Dienelactone hydrolase (NCU07127), Neurospora crassa

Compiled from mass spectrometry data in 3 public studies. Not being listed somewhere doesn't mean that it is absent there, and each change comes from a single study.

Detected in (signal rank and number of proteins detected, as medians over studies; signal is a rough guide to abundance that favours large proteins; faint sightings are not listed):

* mycelium  no. 1300 of 3600 (1 study)
* conidia  no. 1400 of 3600 (1 study)
* cultured cells  no. 1700 of 3200 (2 studies, 1200 to 2100)